SLC7A5 Solute carrier family 7 member 5, Chlorocebus sabaeus

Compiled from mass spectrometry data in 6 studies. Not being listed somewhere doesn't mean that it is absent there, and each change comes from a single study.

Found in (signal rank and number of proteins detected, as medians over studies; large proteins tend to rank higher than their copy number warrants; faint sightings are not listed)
- COS-7 cells; rank 770 of 7900 (1 study)
- Vero E6 cells (Chlorocebus sabaeus with Severe acute respiratory syndrome coronavirus 2); rank 560 of 1100 (4 studies, 210 to 830)
- Vero E6 cells; rank 1800 of 5100 (2 studies, 1200 to 2400)